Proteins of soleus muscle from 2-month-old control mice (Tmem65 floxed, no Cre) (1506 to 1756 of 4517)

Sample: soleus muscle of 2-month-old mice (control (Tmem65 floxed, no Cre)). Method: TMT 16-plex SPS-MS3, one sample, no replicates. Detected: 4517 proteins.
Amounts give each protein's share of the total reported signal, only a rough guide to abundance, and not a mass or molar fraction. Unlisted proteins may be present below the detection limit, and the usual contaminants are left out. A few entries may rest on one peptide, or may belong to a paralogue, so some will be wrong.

Mitochondrial 10-formyltetrahydrofolate dehydrogenase (Aldh1l2) [Q8K009]: 81 ppm; Eukaryotic translation initiation factor 3 subunit I (Eif3i) [Q9QZD9]: 81 ppm; Alpha-soluble NSF attachment protein (Napa) [Q9DB05]: 81 ppm; Large ribosomal subunit protein bL28m (Mrpl28) [Q9D1B9]: 81 ppm; Importin subunit alpha-5 (Kpna1) [Q60960]: 81 ppm; Serine/threonine-protein phosphatase 2A 56 kDa regulatory subunit alpha isoform (Ppp2r5a) [Q6PD03]: 81 ppm; Protein transport protein Sec61 subunit beta (Sec61b) [Q9CQS8]: 80 ppm; Neurogenic locus notch homolog protein 3 (Notch3) [Q61982]: 80 ppm; Small ribosomal subunit protein mS29 (Dap3) [Q9ER88]: 80 ppm; Dihydropyrimidinase-related protein 3 (Dpysl3) [Q62188]: 80 ppm; Activator of 90 kDa heat shock protein ATPase homolog 1 (Ahsa1) [Q8BK64]: 80 ppm; Carboxylesterase 1D (Ces1d) [Q8VCT4]: 79 ppm; Ras-related protein Rab-8A (Rab8a) [P55258]: 79 ppm; Cyclin-dependent kinase 11B (Cdk11b) [P24788]: 79 ppm; Mitofusin-1 (Mfn1) [Q811U4]: 79 ppm; DnaJ homolog subfamily B member 11 (Dnajb11) [Q99KV1]: 79 ppm; Collagen alpha-1(XVIII) chain (Col18a1) [P39061]: 79 ppm; Hepatocyte growth factor-regulated tyrosine kinase substrate (Hgs) [Q99LI8]: 79 ppm; Protein FAM210A (Fam210a) [Q8BGY7]: 79 ppm; Spliceosome RNA helicase Ddx39b (Ddx39b) [Q9Z1N5]: 79 ppm; Signal peptidase complex catalytic subunit SEC11A (Sec11a) [Q9R0P6]: 79 ppm; Zinc finger CCCH domain-containing protein 15 (Zc3h15) [Q3TIV5]: 79 ppm; Golgi apparatus protein 1 (Glg1) [Q61543]: 78 ppm; Nesprin-1 (Syne1) [Q6ZWR6]: 78 ppm; Serrate RNA effector molecule homolog (Srrt) [Q99MR6]: 78 ppm; Tubulin-specific chaperone A (Tbca) [P48428]: 78 ppm.
Tubulin-folding cofactor B (Tbcb) [Q9D1E6]: 78 ppm; Transmembrane protein 11, mitochondrial (Tmem11) [Q8BK08]: 77 ppm; Low molecular weight phosphotyrosine protein phosphatase (Acp1) [Q9D358]: 77 ppm; Unconventional myosin-Ig (Myo1g) [Q5SUA5]: 77 ppm; Cerebral dopamine neurotrophic factor (Cdnf) [Q8CC36]: 77 ppm; Kynurenine--oxoglutarate transaminase 1 (Kyat1) [Q8BTY1]: 77 ppm; Actin-binding Rho-activating protein (Abra) [Q8BUZ1]: 77 ppm; Non-histone chromosomal protein HMG-14 (Hmgn1) [P18608]: 77 ppm; Phospholipase A and acyltransferase 3 (Plaat3) [Q8R3U1]: 77 ppm; Haloacid dehalogenase-like hydrolase domain-containing protein 2 (Hdhd2) [Q3UGR5]: 77 ppm; Catenin alpha-1 (Ctnna1) [P26231]: 77 ppm; N-alpha-acetyltransferase 35, NatC auxiliary subunit (Naa35) [Q6PHQ8]: 76 ppm; GTP-binding protein Rheb (Rheb) [Q921J2]: 76 ppm; Serine protease 56 (Prss56) [F2YMG0]: 76 ppm; Sorcin (Sri) [Q6P069]: 76 ppm; Alpha-2-antiplasmin (Serpinf2) [Q61247]: 76 ppm; Small ribosomal subunit protein uS8 (Rps15a) [P62245]: 76 ppm; Protein S100-A11 (S100a11) [P50543]: 76 ppm; 5'-AMP-activated protein kinase catalytic subunit alpha-2 (Prkaa2) [Q8BRK8]: 76 ppm; Tropomodulin-3 (Tmod3) [Q9JHJ0]: 76 ppm; Uncharacterized protein KIAA1671 (Kiaa1671) [Q8BRV5]: 76 ppm; Large ribosomal subunit protein mL52 (Mrpl52) [Q9D0Y8]: 76 ppm; Mitochondrial potassium channel (Ccdc51) [Q3URS9]: 76 ppm; 3-ketoacyl-CoA thiolase A, peroxisomal (Acaa1a) [Q921H8]: 76 ppm; Protein ELYS (Ahctf1) [Q8CJF7]: 76 ppm; Coatomer subunit gamma-1 (Copg1) [Q9QZE5]: 75 ppm.
Calcium uptake protein 1, mitochondrial (Micu1) [Q8VCX5]: 75 ppm; Tumor susceptibility gene 101 protein (Tsg101) [Q61187]: 75 ppm; Actin-related protein 2/3 complex subunit 1A (Arpc1a) [Q9R0Q6]: 75 ppm; Acyl-coenzyme A thioesterase 2, mitochondrial (Acot2) [Q9QYR9]: 75 ppm; Alpha-centractin (Actr1a) [P61164]: 74 ppm; Twinfilin-2 (Twf2) [Q9Z0P5]: 74 ppm; Microtubule-associated protein RP/EB family member 2 (Mapre2) [Q8R001]: 74 ppm; Cytoskeleton-associated protein 4 (Ckap4) [Q8BMK4]: 74 ppm; Ubiquitin-conjugating enzyme E2 D1 (Ube2d1) [P61080]: 74 ppm; Ig gamma-3 chain C region (P03987): 74 ppm; DnaJ homolog subfamily C member 3 (Dnajc3) [Q91YW3]: 74 ppm; Cysteine desulfurase (Nfs1) [Q9Z1J3]: 74 ppm; Proteasome subunit beta type-6 (Psmb6) [Q60692]: 74 ppm; F-box only protein 40 (Fbxo40) [P62932]: 74 ppm; Gamma-aminobutyric acid receptor-associated protein (Gabarap) [Q9DCD6]: 74 ppm; Ephrin type-A receptor 3 (Epha3) [P29319]: 74 ppm; Ubiquitin carboxyl-terminal hydrolase 2 (Usp2) [O88623]: 73 ppm; NAD(P)H oxidoreductase RTN4IP1, mitochondrial (Rtn4ip1) [Q924D0]: 73 ppm; Protein SEC13 homolog (Sec13) [Q9D1M0]: 73 ppm; Vacuolar protein sorting-associated protein VTA1 homolog (Vta1) [Q9CR26]: 73 ppm; Uncharacterized protein C19orf44 homolog (Q922C1): 73 ppm; Asparagine synthetase [glutamine-hydrolyzing] (Asns) [Q61024]: 73 ppm; Oligoribonuclease, mitochondrial (Rexo2) [Q9D8S4]: 73 ppm; Actin-related protein 2 (Actr2) [P61161]: 73 ppm; ATP synthase F(0) complex subunit f, mitochondrial (Atp5mf) [P56135]: 72 ppm; DCC-interacting protein 13-alpha (Appl1) [Q8K3H0]: 72 ppm.
Probable aminopeptidase NPEPL1 (Npepl1) [Q6NSR8]: 72 ppm; Small ribosomal subunit protein uS5m (Mrps5) [Q99N87]: 72 ppm; Kinesin light chain 1 (Klc1) [O88447]: 72 ppm; Dynein axonemal heavy chain 2 (Dnah2) [P0C6F1]: 72 ppm; Calreticulin-3 (Calr3) [Q9D9Q6]: 72 ppm; Guanine nucleotide-binding protein G(I)/G(S)/G(T) subunit beta-1 (Gnb1) [P62874]: 72 ppm; Coatomer subunit delta (Arcn1) [Q5XJY5]: 72 ppm; Atlastin-3 (Atl3) [Q91YH5]: 72 ppm; Fat storage-inducing transmembrane protein 1 (Fitm1) [Q91V79]: 72 ppm; NHL repeat-containing protein 2 (Nhlrc2) [Q8BZW8]: 72 ppm; Chymase (Cma1) [P21844]: 71 ppm; UDP-N-acetylglucosamine--peptide N-acetylglucosaminyltransferase 110 kDa subunit (Ogt) [Q8CGY8]: 71 ppm; Glyoxylate reductase/hydroxypyruvate reductase (Grhpr) [Q91Z53]: 71 ppm; Complement factor I (Cfi) [Q61129]: 71 ppm; Glutaminase kidney isoform, mitochondrial (Gls) [D3Z7P3]: 71 ppm; Collagen alpha-1(XI) chain (Col11a1) [Q61245]: 71 ppm; Acylglycerol kinase, mitochondrial (Agk) [Q9ESW4]: 71 ppm; Aldehyde dehydrogenase family 3 member A2 (Aldh3a2) [P47740]: 71 ppm; Methionine aminopeptidase 2 (Metap2) [O08663]: 71 ppm; Aldehyde dehydrogenase 1A1 (Aldh1a1) [P24549]: 71 ppm; Mitochondrial transcription rescue factor 1 (Mtres1) [Q9CQF4]: 71 ppm; Allograft inflammatory factor 1 (Aif1) [O70200]: 71 ppm; 2-oxoisovalerate dehydrogenase subunit alpha, mitochondrial (Bckdha) [P50136]: 71 ppm; Vesicle-fusing ATPase (Nsf) [P46460]: 71 ppm; Protein PALS2 (Pals2) [Q9JLB0]: 70 ppm; V-type proton ATPase subunit C 1 (Atp6v1c1) [Q9Z1G3]: 70 ppm.
Aldehyde oxidase 3 (Aox3) [G3X982]: 70 ppm; Protein FAM25A (Fam25a) [Q8CF02]: 70 ppm; CDGSH iron-sulfur domain-containing protein 2 (Cisd2) [Q9CQB5]: 70 ppm; Probable fibrosin-1 (Fbrs) [Q8R089]: 70 ppm; U11/U12 small nuclear ribonucleoprotein 35 kDa protein (Snrnp35) [Q9D384]: 70 ppm; Nuclear exosome regulator NRDE2 (Nrde2) [Q80XC6]: 70 ppm; Bromodomain adjacent to zinc finger domain protein 2A (Baz2a) [Q91YE5]: 70 ppm; Small COPII coat GTPase SAR1A (Sar1a) [P36536]: 70 ppm; Acyl-CoA dehydrogenase family member 11 (Acad11) [Q80XL6]: 69 ppm; Clathrin light chain B (Cltb) [Q6IRU5]: 69 ppm; Ewing's tumor-associated antigen 1 homolog (Etaa1) [Q5SVT3]: 69 ppm; COP9 signalosome complex subunit 7a (Cops7a) [Q9CZ04]: 69 ppm; Prenylcysteine oxidase 1 (Pcyox1) [Q9CQF9]: 69 ppm; Macrophage migration inhibitory factor (Mif) [P34884]: 69 ppm; Calpain small subunit 1 (Capns1) [O88456]: 69 ppm; Podocalyxin (Podxl) [Q9R0M4]: 69 ppm; N-alpha-acetyltransferase 15, NatA auxiliary subunit (Naa15) [Q80UM3]: 69 ppm; Immunoglobulin kappa constant (Igkc) [P01837]: 69 ppm; PR domain zinc finger protein 1 (Prdm1) [Q60636]: 69 ppm; ADP-ribosylation factor GTPase-activating protein 2 (Arfgap2) [Q99K28]: 69 ppm; Complement factor D (Cfd) [P03953]: 69 ppm; Transmembrane protein 143 (Tmem143) [Q8VD26]: 68 ppm; Trafficking kinesin-binding protein 1 (Trak1) [Q6PD31]: 68 ppm; Golgin subfamily A member 4 (Golga4) [Q91VW5]: 68 ppm; Chloride intracellular channel protein 5 (Clic5) [Q8BXK9]: 68 ppm; 2-aminomuconic semialdehyde dehydrogenase (Aldh8a1) [Q8BH00]: 68 ppm.
Mismatch repair endonuclease PMS2 (Pms2) [P54279]: 68 ppm; Aminopeptidase B (Rnpep) [Q8VCT3]: 68 ppm; Armadillo repeat-containing protein 1 (Armc1) [Q9D7A8]: 68 ppm; Mitochondrial import inner membrane translocase subunit TIM16 (Pam16) [Q9CQV1]: 68 ppm; Probable leucine--tRNA ligase, mitochondrial (Lars2) [Q8VDC0]: 68 ppm; DnaJ homolog subfamily A member 1 (Dnaja1) [P63037]: 68 ppm; Basal body-orientation factor 1 (Bbof1) [Q3V079]: 68 ppm; COP9 signalosome complex subunit 6 (Cops6) [O88545]: 68 ppm; Macrophage mannose receptor 1 (Mrc1) [Q61830]: 68 ppm; [Pyruvate dehydrogenase (acetyl-transferring)] kinase isozyme 1, mitochondrial (Pdk1) [Q8BFP9]: 68 ppm; Cullin-4A (Cul4a) [Q3TCH7]: 68 ppm; SKI family transcriptional corepressor 2 (Skor2) [A7M7C7]: 68 ppm; Coiled-coil domain-containing protein 90B, mitochondrial (Ccdc90b) [Q8C3X2]: 68 ppm; N-acetylneuraminate-9-phosphate synthase (Nans) [Q99J77]: 68 ppm; Iron-sulfur cluster assembly factor IBA57, mitochondrial (Iba57) [Q8CAK1]: 68 ppm; Large ribosomal subunit protein uL11m (Mrpl11) [Q9CQF0]: 67 ppm; Leukocyte elastase inhibitor A (Serpinb1a) [Q9D154]: 67 ppm; DDRGK domain-containing protein 1 (Ddrgk1) [Q80WW9]: 67 ppm; PC4 and SFRS1-interacting protein (Psip1) [Q99JF8]: 67 ppm; Maestro heat-like repeat-containing protein family member 2A (Mroh2a) [D3Z750]: 66 ppm; Delta-aminolevulinic acid dehydratase (Alad) [P10518]: 66 ppm; Protein sidekick-2 (Sdk2) [Q6V4S5]: 66 ppm; Cytochrome b5 type B (Cyb5b) [Q9CQX2]: 66 ppm; CD9 antigen (Cd9) [P40240]: 66 ppm; Dynamin-3 (Dnm3) [Q8BZ98]: 66 ppm; Integrin alpha-1 (Itga1) [Q3V3R4]: 66 ppm.
CBY1-interacting BAR domain-containing protein 2 (Cibar2) [Q3V2J0]: 66 ppm; Ethanolamine-phosphate cytidylyltransferase (Pcyt2) [Q922E4]: 66 ppm; Peroxisomal membrane protein 2 (Pxmp2) [P42925]: 66 ppm; ATP-binding cassette sub-family C member 9 (Abcc9) [P70170]: 66 ppm; Beta-sarcoglycan (Sgcb) [P82349]: 66 ppm; Cysteine-rich protein 2 (Crip2) [Q9DCT8]: 66 ppm; Eukaryotic translation initiation factor 3 subunit K (Eif3k) [Q9DBZ5]: 66 ppm; Phosducin-like protein 3 (Pdcl3) [Q8BVF2]: 65 ppm; RNA 3'-terminal phosphate cyclase (RtcA) [Q9D7H3]: 65 ppm; Heme-binding protein 1 (Hebp1) [Q9R257]: 65 ppm; Beta-centractin (Actr1b) [Q8R5C5]: 65 ppm; BRO1 domain-containing protein BROX (Brox) [Q8K2Q7]: 65 ppm; Serine/arginine-rich splicing factor 6 (Srsf6) [Q3TWW8]: 65 ppm; 26S proteasome non-ATPase regulatory subunit 8 (Psmd8) [Q9CX56]: 65 ppm; Group XIIA secretory phospholipase A2 (Pla2g12a) [Q9EPR2]: 65 ppm; FAD-linked sulfhydryl oxidase ALR (Gfer) [P56213]: 65 ppm; Leucine-rich repeat and IQ domain-containing protein 3 (Lrriq3) [Q14DL3]: 65 ppm; Exosome complex exonuclease RRP44 (Dis3) [Q9CSH3]: 65 ppm; Protein phosphatase 1 regulatory subunit 12A (Ppp1r12a) [Q9DBR7]: 65 ppm; Adenosine 5'-monophosphoramidase HINT3 (Hint3) [Q9CPS6]: 65 ppm; Proteasome subunit beta type-1 (Psmb1) [O09061]: 65 ppm; D-3-phosphoglycerate dehydrogenase (Phgdh) [Q61753]: 64 ppm; NADH-ubiquinone oxidoreductase chain 5 (Mtnd5) [P03921]: 64 ppm; COP9 signalosome complex subunit 5 (Cops5) [O35864]: 64 ppm; Fibulin-5 (Fbln5) [Q9WVH9]: 64 ppm; DnaJ homolog subfamily C member 8 (Dnajc8) [Q6NZB0]: 64 ppm.
ADP-ribosylhydrolase ARH1 (Adprh) [P54923]: 64 ppm; Ribose-phosphate pyrophosphokinase 1 (Prps1) [Q9D7G0]: 64 ppm; Ubiquitin carboxyl-terminal hydrolase 19 (Usp19) [Q3UJD6]: 64 ppm; Synaptobrevin homolog YKT6 (Ykt6) [Q9CQW1]: 64 ppm; 2-aminoethanethiol dioxygenase (Ado) [Q6PDY2]: 64 ppm; Myotubularin (Mtm1) [Q9Z2C5]: 64 ppm; Nuclear pore complex protein Nup93 (Nup93) [Q8BJ71]: 64 ppm; Leucine-rich repeat transmembrane neuronal protein 2 (Lrrtm2) [Q8BGA3]: 64 ppm; Dolichyl-diphosphooligosaccharide--protein glycosyltransferase subunit 2 (Rpn2) [Q9DBG6]: 64 ppm; Methylmalonic aciduria type A homolog, mitochondrial (Mmaa) [Q8C7H1]: 64 ppm; Thioredoxin, mitochondrial (Txn2) [P97493]: 63 ppm; Agrin (Agrn) [A2ASQ1]: 63 ppm; Acrosomal protein KIAA1210 (Kiaa1210) [E9Q0C6]: 63 ppm; Large ribosomal subunit protein bL19m (Mrpl19) [Q9D338]: 63 ppm; Eukaryotic translation initiation factor 4 gamma 3 (Eif4g3) [Q80XI3]: 63 ppm; Syntaxin-12 (Stx12) [Q9ER00]: 63 ppm; Poly(rC)-binding protein 1 (Pcbp1) [P60335]: 63 ppm; Teashirt homolog 2 (Tshz2) [Q68FE9]: 62 ppm; Mitochondrial intermediate peptidase (Mipep) [A6H611]: 62 ppm; Syntaxin-binding protein 3 (Stxbp3) [Q60770]: 62 ppm; Peptidyl-prolyl cis-trans isomerase FKBP9 (Fkbp9) [Q9Z247]: 62 ppm; EEF1A lysine methyltransferase 1 (Eef1akmt1) [Q9CY45]: 62 ppm; Coiled-coil domain-containing protein 124 (Ccdc124) [Q9D8X2]: 62 ppm; PAT complex subunit CCDC47 (Ccdc47) [Q9D024]: 62 ppm; Catenin delta-1 (Ctnnd1) [P30999]: 62 ppm; Hemicentin-2 (Hmcn2) [A2AJ76]: 62 ppm.
Barrier-to-autointegration factor (Banf1) [O54962]: 62 ppm; BCL2/adenovirus E1B 19 kDa protein-interacting protein 3 (Bnip3) [O55003]: 62 ppm; Hormone-sensitive lipase (Lipe) [P54310]: 62 ppm; Inactive serine/threonine-protein kinase PLK5 (Plk5) [Q4FZD7]: 62 ppm; Splicing factor 3A subunit 1 (Sf3a1) [Q8K4Z5]: 61 ppm; COX assembly mitochondrial protein 2 homolog (Cmc2) [Q8K199]: 61 ppm; Rho-related GTP-binding protein RhoG (Rhog) [P84096]: 61 ppm; Mitochondrial fission regulator 1-like (Mtfr1l) [Q9CWE0]: 61 ppm; Actin-related protein 2/3 complex subunit 1B (Arpc1b) [Q9WV32]: 61 ppm; ATPase inhibitor, mitochondrial (Atp5if1) [O35143]: 61 ppm; Dephospho-CoA kinase domain-containing protein (Dcakd) [Q8BHC4]: 61 ppm; Stomatin-like protein 2, mitochondrial (Stoml2) [Q99JB2]: 61 ppm; Ecto-ADP-ribosyltransferase 3 (Art3) [Q8R2G4]: 60 ppm; Protein LYRIC (Mtdh) [Q80WJ7]: 60 ppm; ATPase MORC2A (Morc2a) [Q69ZX6]: 60 ppm; Delta(14)-sterol reductase LBR (Lbr) [Q3U9G9]: 60 ppm; Solute carrier family 35 member F3 (Slc35f3) [Q1LZI2]: 60 ppm; Neurofibromin (Nf1) [Q04690]: 60 ppm; CTD small phosphatase-like protein (Ctdspl) [P58465]: 60 ppm; Mitochondrial import receptor subunit TOM40 homolog (Tomm40) [Q9QYA2]: 60 ppm; Echinoderm microtubule-associated protein-like 1 (Eml1) [Q05BC3]: 60 ppm; Homeobox protein Hox-D8 (Hoxd8) [P23463]: 60 ppm; Small ribosomal subunit protein mS22 (Mrps22) [Q9CXW2]: 60 ppm; Ubiquitin-associated domain-containing protein 1 (Ubac1) [Q8VDI7]: 60 ppm; Dynamin-2 (Dnm2) [P39054]: 60 ppm; Paxillin (Pxn) [Q8VI36]: 60 ppm.
Xaa-Pro dipeptidase (Pepd) [Q11136]: 59 ppm; Aldo-keto reductase family 1 member B7 (Akr1b7) [P21300]: 59 ppm; Protein MEMO1 (Memo1) [Q91VH6]: 59 ppm; Apoptosis inhibitor 5 (Api5) [O35841]: 59 ppm; Alpha-adducin (Add1) [Q9QYC0]: 59 ppm; Beta-parvin (Parvb) [Q9ES46]: 59 ppm; Thiosulfate sulfurtransferase (Tst) [P52196]: 59 ppm; Protein BTG3 (Btg3) [P50615]: 59 ppm; Serine/threonine-protein phosphatase PGAM5, mitochondrial (Pgam5) [Q8BX10]: 59 ppm; Peroxisomal acyl-coenzyme A oxidase 3 (Acox3) [Q9EPL9]: 59 ppm; Steroid receptor-associated and regulated protein (Srarp) [Q3ULG3]: 59 ppm; Prolyl-tRNA synthetase associated domain-containing protein 1 (Prorsd1) [Q9D820]: 59 ppm; Bis(5'-nucleosyl)-tetraphosphatase [asymmetrical] (Nudt2) [P56380]: 59 ppm; Golgi resident protein GCP60 (Acbd3) [Q8BMP6]: 59 ppm; Zinc finger RNA-binding protein (Zfr) [O88532]: 59 ppm; Ran-specific GTPase-activating protein (Ranbp1) [P34022]: 59 ppm; Intersectin-2 (Itsn2) [Q9Z0R6]: 59 ppm.